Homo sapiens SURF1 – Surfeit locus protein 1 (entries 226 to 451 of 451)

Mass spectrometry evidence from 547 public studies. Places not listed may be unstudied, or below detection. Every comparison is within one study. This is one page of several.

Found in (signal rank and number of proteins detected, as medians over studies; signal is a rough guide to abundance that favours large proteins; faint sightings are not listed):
• AGS cells | #3300 of 5300 (3 studies, 2800 to 3700)
• MDA-MB-468 cells | #4700 of 11000 (1 study)
• A549-hACE2 cells | #3800 of 6700 (1 study)
• 293T cells | #4000 of 7600 (1 study)
• A549 cells (Homo sapiens with Severe acute respiratory syndrome coronavirus 2) | #3400 of 5500 (2 studies, 2400 to 4400)
• MAST109 cells | #4300 of 8700 (1 study)
• A549-hACE2 cells (Homo sapiens with Severe acute respiratory syndrome coronavirus 2) | #3800 of 6700 (1 study)
• fibroblasts (Homo sapiens with Human betaherpesvirus 5) | #3800 of 6900 (1 study)
• peripheral blood mononuclear cells | #3600 of 6300 (3 studies, 2600 to 4200)
• KM12 cells | #3800 of 6700 (1 study)
• HLE-B3 cells | #3100 of 4600 (1 study)
• HaCaT cells (Homo sapiens with Human alphaherpesvirus 1) | #3500 of 5800 (1 study)
• Hs 578T cells | #3600 of 5800 (1 study)
• HFFF-TERT fibroblasts (Homo sapiens with Human betaherpesvirus 5) | #3900 of 7000 (2 studies, 3300 to 4600)
• 293T cells (Homo sapiens with Severe acute respiratory syndrome coronavirus 2) | #4100 of 7600 (1 study)
• 1BR3-hTERT cells | #4000 of 7400 (1 study)
• astrocytes | #3300 of 4800 (2 studies, 2700 to 3800)
• CD8+ CAR-T cells | #3800 of 6400 (1 study)
• SaOS-2 cells | #3500 of 5400 (2 studies, 2400 to 4600)
• SK-MEL-2 cells | #3800 of 6600 (1 study)
• DKFZ-BT40 cells | #3600 of 5600 (1 study)
• RKO cells | #4100 of 7300 (1 study)
• THP-1 cells | #3800 of 6400 (1 study)
• Ishikawa cells | #4000 of 6800 (1 study)
• Merkel cell carcinoma xenograft tumor (Homo sapiens with Mus musculus) | #5000 of 11000 (1 study)
• trophectoderm-like cells | #4500 of 8600 (1 study)
• ovarian clear cell carcinoma cells | #3800 of 6100 (1 study)
• A375R cells | #3700 of 5600 (1 study)
• MRC-5 cells | #3800 of 5900 (1 study)
• anterior lens capsule | #3600 of 5500 (1 study)
• H4 cells | #3500 of 5100 (1 study)
• MRC-5 cells (Homo sapiens with Simian adenovirus Y25 with Severe acute respiratory syndrome coronavirus 2) | #3800 of 5900 (1 study)
• iPSC-derived cortical neurons | #3600 of 5500 (2 studies, 3200 to 4100)
• glioma stem cells | #4500 of 8500 (2 studies, 3900 to 5200)
• BT-20 cells | #4400 of 8100 (1 study)
• BT-549 cells | #4100 of 7000 (1 study)
• U2OS cells | #4300 of 7400 (7 studies, 3100 to 4800)
• substantia nigra | #3600 of 5200 (1 study)
• embryonic stem cells | #4500 of 8100 (4 studies, 3000 to 5700)
• A549 cells (Homo sapiens with Influenza B virus) | #3600 of 5300 (1 study)
• OECM-1 cells | #4100 of 6700 (1 study)
• OVCAR-8 cells | #3900 of 6000 (1 study)
• A-498 cells | #4300 of 7400 (1 study)
• PNT1A cells | #3600 of 5300 (1 study)
• Panc-1 cells | #4300 of 7200 (4 studies, 3300 to 5000)
• iPSC-derived midbrain progenitor cells | #4100 of 6700 (1 study)
• Flp-In 293 cells | #4400 of 7700 (1 study)
• 1321N1 cells | #5300 of 11000 (1 study)
• metastatic pancreatic ductal adenocarcinoma tumor | #4200 of 7000 (1 study)
• ovarian tumor | #4600 of 8100 (2 studies)
• RC-K8 cells | #4500 of 7800 (1 study)
• SW620 cells | #4300 of 7200 (2 studies, 3900 to 4800)
• MFM223 and MDA-MB-231 cells | #4300 of 6900 (1 study)
• SU.86.86 cells | #4600 of 7900 (1 study)
• PC-3 cells | #4700 of 8300 (2 studies, 4400 to 4900)
• A2780 cells | #4500 of 7600 (2 studies, 4400 to 4600)
• A549 cells (Homo sapiens with Simian adenovirus Y25 with Severe acute respiratory syndrome coronavirus 2) | #4100 of 6400 (1 study)
• D283 Med cells | #5100 of 9600 (1 study)
• iPSC-derived myoblasts | #3900 of 5700 (1 study)
• peripheral blood AML blasts | #3900 of 5500 (1 study)
• differentiated neural progenitor cells | #4000 of 5900 (1 study)
• A549-ACE2 cells | #4100 of 6300 (1 study)
• white matter | #4300 of 6900 (1 study)
• placenta barrier model | #4400 of 7000 (1 study)
• EGI-1 cells | #4000 of 5800 (1 study)
• NALM-6 cells | #4700 of 8100 (1 study)
• K562 cells | #4600 of 7700 (7 studies, 2500 to 5200)
• THP-1 macrophages | #4200 of 6300 (2 studies, 3600 to 4800)
• cancer cell lines | #4300 of 6600 (1 study)
• blastocyst | #4000 of 5800 (1 study)
• hepatic stellate cells | #4200 of 6400 (1 study)
• HFFF2 cells (Homo sapiens with Human betaherpesvirus 5) | #4400 of 6800 (1 study)
• tumor | #4200 of 6200 (1 study)
• A673 cells | #4200 of 6300 (1 study)
• renal proximal tubular epithelial cells | #4600 of 7500 (1 study)
• colon organoids | #4600 of 7500 (1 study)
• lung endothelial cells | #5000 of 8500 (1 study)
• iPSC-derived astrocytes (Homo sapiens with JC polyomavirus) | #4700 of 7600 (1 study)
• skin organoid epidermis | #4500 of 7100 (1 study)
• Ramos cells | #4400 of 6600 (1 study)
• pericytes | #4400 of 6500 (1 study)
• hESC-derived organoids | #4600 of 7200 (1 study)
• kidney endothelial cells | #5000 of 8500 (1 study)
• A549-ACE2 cells (Homo sapiens with Severe acute respiratory syndrome coronavirus 2) | #4400 of 6300 (1 study)
• mammary xenograft tumor (Homo sapiens with Mus musculus) | #5000 of 8100 (1 study)
• AsPC-1 cells | #4500 of 6700 (1 study)
• THP-1 macrophages (Homo sapiens with Vaccinia virus) | #4700 of 7200 (1 study)
• Huh7 cells (Homo sapiens with SARS coronavirus) | #4400 of 6500 (1 study)
• endothelial colony forming cells | #5100 of 8300 (1 study)
• foreskin fibroblasts | #4700 of 7200 (1 study)
• medulloblastoma | #5100 of 8200 (1 study)
• renal proximal tubular epithelial cells (Homo sapiens with BK polyomavirus) | #4900 of 7500 (1 study)
• medulloblastoma tumor | #5100 of 8300 (1 study)
• SUM159PT cells | #4800 of 7200 (1 study)
• SEM cells | #5100 of 8100 (1 study)
• SK-N-BE(2) cells | #4900 of 7600 (1 study)
• Huh7 cells (Homo sapiens with MERS coronavirus) | #4700 of 6900 (1 study)
• microglia | #4800 of 7200 (1 study)
• cultured breast cell line | #4700 of 6900 (1 study)
• liver endothelial cells | #5200 of 8400 (1 study)
• organotypic epidermis | #4600 of 6700 (1 study)
• blood outgrowth endothelial cells | #5200 of 8300 (1 study)
• KYSE-270 cells | #5200 of 8300 (1 study)
• ARPE-19 cells | #5200 of 8300 (1 study)
• brain endothelial cells | #5300 of 8500 (1 study)
• cardiac endothelial cells | #5300 of 8400 (1 study)
• hTERT RPE-1 cells | #5200 of 7800 (2 studies, 4600 to 5700)
• iPSC-derived neural cells | #5400 of 8300 (1 study)
• aortic endothelial cells | #5500 of 8600 (1 study)
• MCF7 and T47D cells | #5100 of 7400 (1 study)
• KCNR cells | #5600 of 8700 (1 study)
• JJN-3 cells | #5800 of 8400 (1 study)
• LPS141 cells | #5700 of 8200 (1 study)
• kidney tubular epithelial cells | #6100 of 9200 (1 study)

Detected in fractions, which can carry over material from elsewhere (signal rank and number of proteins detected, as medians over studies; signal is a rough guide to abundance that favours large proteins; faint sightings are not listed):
• retina, lysis buffer extract | #220 of 4400 (1 study)
• HEK293 cells, mitochondria | #390 of 4500 (2 studies)
• HCT116 cells, mitochondria | #370 of 2700 (1 study)
• retina, RIPA buffer extract | #520 of 4600 (1 study)
• K562 cells, mitochondria | #680 of 3100 (1 study)
• HAP1 cells, mitochondria | #680 of 2700 (1 study)
• SK-N-AS cells, plasma membrane | #1000 of 4400 (1 study)
• NLF cells, plasma membrane | #1200 of 4300 (1 study)
• neuroblastoma xenograft, plasma membrane | #1200 of 4500 (1 study)
• glioblastoma cells, mitochondria-associated membranes | #2100 of 7500 (1 study)

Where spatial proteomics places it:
• mitochondrion | U2OS cells, NCI-H1568 cells, NCI-H1975 cells, NCI-H2009 cells, NCI-H727 cells, Flp-In 293 cells, MRC-5 cells, HFFF2 cells, fibroblasts, liver, HEK293 cells, SGBS adipocytes, A549 cells

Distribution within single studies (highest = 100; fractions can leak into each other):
• pancreas cancer cell lines 100, autonomic ganglia cancer cell lines 90, prostate cancer cell lines 87, liver cancer cell lines 83, down to haematopoietic and lymphoid cancer cell lines 43
• T47D cells 100, MCF7 cells 61, HCC1419 cells 57, CAL-51 cells 41, down to HCC38 cells 32
• embryoid bodies 100, induced pluripotent stem cells 65, foreskin fibroblasts 47
• SH-4 cells 100, G-361 cells 88, SK-MEL-3 cells 58, A375 cells 48, down to RPMI-7951 cells 33
• COG-LL-394h cells 100, COG-LL-355h cells 80, Kasumi-10 cells 75, MHH-CALL-3 cells 74, down to NALL-1 cells 29
• TT cells 100, SU.86.86 cells 44, KYSE-270 cells 29, COR-L24 cells 22
• SK-N-AS cells 100, Jurkat cells 96, CAL-33 cells 74, HEK293T cells 47
• adipocytes 100, stromal vascular fraction 63, white adipose tissue 50
• Hep3B cells 100, HuH-1 cells 89, HLE cells 76, HuH-6 cells 64, down to SNU-387 cells 9
• MCF7 cells 100, SK-MEL-2 cells 53, NCI-H2030 cells 42, Jurkat cells 34, down to A431 cells 18
• MIA PaCa-2 cells 100, HPAC cells 81, Panc 10.05 cells 42, AsPC-1 cells 40, down to SW1990 cells 1
• Hep3B cells 100, HuH-1 cells 89, HLE cells 76, Huh-6 cells 64, down to SNU-387 cells 9
• T47D cells mitochondria 100, MCF-12F cells mitochondria 6
• fractions of MDA-MB-231 cells: motile vesicles 100, blebbisomes 86, large extracellular vesicles 38, small extracellular vesicles 1

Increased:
• 6 Gy irradiation (48 h) vs untreated, in PBRM1 knockout cells — human 1BR3-hTERT immortalized fibroblasts — 1.5× (n=2)
• long-term zinc treatment vs untreated — human 22Rv1 prostate cancer cells — 1.9× (n=3)
• dBET6-resistant vs parental — human A1847 ovarian cancer cells — 2.1× (n=4)
• riboflavin-deficient vs 1 µM riboflavin medium, 144 h — human A375 melanoma cells — 1.6× (n=5)
• bleomycin (60 ug/mL, 72 h) vs DMSO control — human A549 lung adenocarcinoma cells — 1.7× (n=5)
• adipogenic differentiation (14 days) vs undifferentiated — human bone marrow-derived mesenchymal stromal cells expanded in culture — 4.9× (n=5)
• IMT1 (96 h) vs untreated — cultured human cancer cells — 1.5× (n=5)
• 120 days of differentiation vs undifferentiated stem cells — human neocortex-derived neuroepithelial stem cell cultures — 3× (n=2)
• rosiglitazone vs solvent control — adipocytes differentiated in culture from stromal vascular fraction cells of human subcutaneous adipose tissue — 2.4× (n=7)
• cerebral amyloid angiopathy vs non-demented controls (Braak 0-3) — frontal cortex tissue homogenates from human donors — 2.2× (n=5)
• YRDC knockdown vs control knockdown, both in high threonine medium — human GSC456 glioblastoma stem cells — 1.4× (n=4)
• Inflachromene (5 days) vs untreated — proliferative early-passage human IMR90 lung fibroblasts — 1.7× (n=3)
• induced hepatocytes vs iPSCs, both control — induced hepatocytes differentiated from human iPSCs in culture vs human induced pluripotent stem cells — 1.5× (n=5)
• Ngn2-induced neurons (18 days) vs hiPSCs — human hiPSC-derived Ngn2-induced neurons vs human hiPSCs — 3.9× (n=2)
• day 4 vs day 0 of neuronal differentiation — H9 human embryonic stem cells differentiating into induced neurons by NGN2 induction — 1.4× (n=2)
• day 10 vs day 0 of neuronal differentiation — H9 human embryonic stem cells differentiating into induced neurons by NGN2 induction — 1.4× (n=2)
• day 7 of neuronal induction vs undifferentiated iPSCs — human iPSC-derived cells carrying doxycycline-inducible NGN2, cultured feeder-free — 1.9× (n=3)
• day 14 of neuronal induction vs undifferentiated iPSCs — human iPSC-derived cells carrying doxycycline-inducible NGN2, cultured feeder-free — 1.9× (n=3)
• day 7 of neuronal differentiation vs undifferentiated iPSCs — human KOLF2.1J iPSCs differentiated into neurons in culture — 2× (n=5)
• day 10 of neuronal differentiation vs undifferentiated iPSCs — human KOLF2.1J iPSCs differentiated into neurons in culture — 1.7× (n=5)
• day 14 of neuronal differentiation vs undifferentiated iPSCs — human KOLF2.1J iPSCs differentiated into neurons in culture — 1.7× (n=5)
• day 21 of neuronal differentiation vs undifferentiated iPSCs — human KOLF2.1J iPSCs differentiated into neurons in culture — 1.6× (n=5)
• day 5 vs day 0 of doxycycline-induced NGN3 differentiation — human NGN3-inducible iPSC-derived neurons (NGN3m line) differentiated in culture — 1.5× (n=3)
• day 5 vs day 3 of doxycycline-induced NGN3 differentiation — human NGN3-inducible iPSC-derived neurons (NGN3m line) differentiated in culture — 1.9× (n=3)
• day 17 of differentiation vs day 0 iPSCs — human Ff-I01 iPSCs differentiated into hepatocyte-like cells in 2D culture — 1.7× (n=2)
• differentiation day 3 (72 h) vs proliferating myoblasts (day -1) — immortalized human KM155C25 skeletal muscle satellite cells — 1.5× (n=3)
• differentiation day 4 (96 h) vs proliferating myoblasts (day -1) — immortalized human KM155C25 skeletal muscle satellite cells — 1.7× (n=3)
• hepatocellular carcinoma vs intrahepatic cholangiocarcinoma on normal liver — fresh-frozen tumour tissue from patients with liver or bile duct cancers — 2.5× (n=6)
• tamoxifen-resistant (TAMR) cells with 4-hydroxytamoxifen vs parental cells in normal medium — human MCF7 breast cancer cells — 1.5× (n=3)
• ALKAL2 with lorlatinib vs ALKAL2 alone, 24 h — human NB1 neuroblastoma cells — 1.4× (n=2)
• day 59 duct-like organoids vs day 13 pancreatic progenitors — pancreatic cells differentiated in vitro from human embryonic stem cell line HUES8 — 1.7× (n=3)
• 5 uM brequinar (24 h) vs DMSO — human PaTu-8988T pancreatic cancer cells — 1.4× (n=3)
• day 8 vs day 0 of neuronal induction, 2D culture — human ReNcell neural stem cells differentiated into neurons — 1.5× (n=2)
• day 18 vs day 0 of neuronal induction, 2D culture — human ReNcell neural stem cells differentiated into neurons — 1.8× (n=2)
• doxycycline-induced EWSR1-FLI1 knockdown vs untreated — human RH-1 Ewing sarcoma cells with doxycycline-inducible EWSR1-FLI1 shRNA — 1.5× (n=3)
• FT671 vs DMSO, undifferentiated — human SH-SY5Y neuroblastoma cells — 1.9× (n=3)
• retinoic acid in 10% FBS for 6 days vs undifferentiated — human SH-SY5Y neuroblastoma cells — 2.6× (n=3)
• retinoic acid then retinoic acid plus TPA in 10% FBS for 6 days vs undifferentiated — human SH-SY5Y neuroblastoma cells — 1.8× (n=3)
• retinoic acid in 3% FBS for 6 days vs undifferentiated — human SH-SY5Y neuroblastoma cells — 1.8× (n=3)
• retinoic acid then retinoic acid plus TPA in 3% FBS for 6 days vs undifferentiated — human SH-SY5Y neuroblastoma cells — 1.7× (n=3)
• differentiation for 10 days vs undifferentiated, wild type — human SH-SY5Y neuroblastoma cells — 2.4× (n=3)
• long-term endurance training vs untrained, in women — vastus lateralis skeletal muscle of adult women — 1.4× (n=8)
• PMA-differentiated M0 macrophages vs undifferentiated THP-1 monocytes — PMA-differentiated human THP-1 macrophages vs human THP-1 cells — 3.4× (n=3)
• 2% DMSO vs N2B27 medium without DMSO — human naive pluripotent stem cells differentiated in 2D culture toward trophectoderm — 1.7×
• DON vs untreated — human U1 promonocytic cells latently infected with HIV-1 — 1.6× (n=3)
• DON plus prostratin vs untreated — human U1 promonocytic cells latently infected with HIV-1 — 1.5× (n=3)
• DON vs untreated — human U937 promonocytic cells — 1.6× (n=3)
• DON plus prostratin vs untreated — human U937 promonocytic cells — 1.3× (n=3)
• TBXT-inhibiting DARPin D4 vs control DARPin E3_5, both with non-targeting sgRNA — human UM-Chor1 chordoma cells expressing Cas9 — 1.8× (n=3)

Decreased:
• CR-1-31-B (10 nM, 36 h) vs DMSO — BRAF-inhibitor-resistant human A375R melanoma cells selected with PLX4032 — 1.7× (n=4)
• TGS1 knockdown vs control shRNA — human acute myeloid leukaemia cells — 1.7× (n=3)
• EBV infection (2 days) vs uninfected — primary B cells isolated from human peripheral blood and cultured — 1.3× (n=3)
• EBV infection (4 days) vs uninfected — primary B cells isolated from human peripheral blood and cultured — 1.5× (n=3)
• EBV infection (7 days) vs uninfected — primary B cells isolated from human peripheral blood and cultured — 1.6× (n=3)
• prototypic OROV BeAn infection vs mock — brain organoids derived from human induced pluripotent stem cells — 2× (n=3)
• novel reassortant OROV infection vs mock — brain organoids derived from human induced pluripotent stem cells — 1.8× (n=3)
• 3D culture vs 2D culture — human C3A hepatocellular carcinoma cells — 1.8× (n=3)
• development group (neonates and infants) vs children and adults — brain microvessels isolated from post-mortem human cortex — 1.9× (n=10)
• embryoid body differentiation vs undifferentiated stem cells — embryoid bodies differentiated from human H9 embryonic stem cells vs human H9 embryonic stem cells — 1.3× (n=3)
• doxycycline-induced wild-type AFG3L2 vs uninduced (DMSO) — human HEK cells with inducible His-tagged AFG3L2 — 2.4× (n=5)
• ATPAF1, ATPAF2 and FMC1 triple knockout vs wild type — mitoplasts from human HEK293 cells — 1.6× (n=2)
• chronic heat stress 39 °C for 1 day vs 37 °C, wild type — human HEK293T cells — 1.5× (n=3)
• HNF4A DNA-binding domain deletion vs wild type, at day 9 — hepatic progenitor cells (day 9 of differentiation) derived from human embryonic stem cells — 2.3× (n=4)
• day 1 vs day 0 of doxycycline-induced NGN3 differentiation — human NGN3-inducible iPSC-derived neurons (NGN3m line) differentiated in culture — 1.8× (n=3)
• day 7 of differentiation vs day 0 iPSCs — human Ff-I01 iPSCs differentiated into hepatocyte-like cells in 2D culture — 1.4× (n=3)
• MYLIP knockdown vs non-targeting control — lysosomes isolated by Lyso-IP from human K562 CRISPRi cells (total lysosomal extract) — 1.4× (n=3)
• MALAT1 knockdown vs negative control — human LM3 hepatocellular carcinoma cells — 2.2× (n=3)
• CL1-5 cell line vs CL1-0 cell line — membrane proteins from human lung adenocarcinoma cell lines — 2.9× (n=3)
• TR-57 (150 nM, 48 h) vs DMSO vehicle — human MDA-MB-231 triple-negative breast cancer cells — 2.5× (n=11)
• pancreatoblastoma vs acinar cell carcinoma — formalin-fixed paraffin-embedded pancreas tissue from people — 1.9× (n=10)
• PC3 prostate cancer cells vs benign RWPE-1 cells, both in MEM — human PC3 prostate cancer cells vs human RWPE-1 benign prostate epithelial cells — 8.4× (n=3)
• 48 h after enzymatic dissociation vs undissociated monolayer — human induced pluripotent stem cell-derived retinal pigment epithelium monolayers — 1.4× (n=3)
• laminar shear stress vs static — human umbilical vein endothelial cells (HUVEC) cultured under flow or static conditions — 1.5× (n=4)

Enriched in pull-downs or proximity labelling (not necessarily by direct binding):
• NDUFA9 pull-down vs mitochondrial-targeted control, empty vector, DMSO — streptavidin pull-downs of mitochondrial fractions from human cultured cells expressing TurboID (BF) fusions — 7.1× (n=3)
• ATP5A pull-down vs mitochondrial-targeted control, empty vector, DMSO — streptavidin pull-downs of mitochondrial fractions from human cultured cells expressing TurboID (BF) fusions — 5.7× (n=3)
• x-alk-TA probe with UV vs without UV — neutravidin pull-downs of clicked probe-labeled proteins from human epithelial cancer cells — quantified only in x-alk-TA UV (n=4)
• FLAG-SFXN4 pull-down vs control pull-down — anti-FLAG pull-downs from human HEK293 cells — quantified only in FLAG-SFXN4 (n=3)
• COX4-FLAG pull-down vs untagged control — anti-FLAG pull-downs from human HEK293 cells — quantified only in COX4-FLAG WT (n=3)
• TOMM22-FLAG pull-down vs empty vector pull-down, both after tBu-PhoX crosslinking — anti-FLAG pull-downs from mitochondria of human HEK293T cells — 3× (n=5)
• AFG3L2 E408Q-His pull-down vs cells without His-tagged bait — anti-His pull-downs from human HEK293T Flp-In T-REx cells after DSP cross-linking and digitonin lysis — 8.3× (n=4)

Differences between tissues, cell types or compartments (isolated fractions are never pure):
• density fraction 7 (mitochondria-enriched EVs) vs fraction 4 (endo-lysosomal-enriched EVs) — extracellular vesicles isolated by density gradient from postmortem brain tissue of individuals with Alzheimer's disease — 4.3× higher (n=8)
• membrane/organelle fraction vs cytosol, resting cells — Homo sapiens CD4+ T cells — 4.5× higher (n=3)
• FOXJ1-positive vs FOXJ1-negative epithelium — laser-microdissected epithelial cells from human fallopian tube lesions and high-grade serous carcinoma — 1.7× higher (n=25)
• hepatic stellate cells vs hepatocytes — Homo sapiens — 6× lower (n=3)
• hiPS cells vs HEK293 cells, both carrying inducible KRAB-dCas9 — Homo sapiens — 6.4× higher (n=3)
• liver sinusoidal endothelial cells vs hepatocytes — Homo sapiens — 58× lower (n=3)
• MoVes vs small EVs — extracellular vesicles from human MDA-MB-231 breast cancer cells — 170× higher (n=3)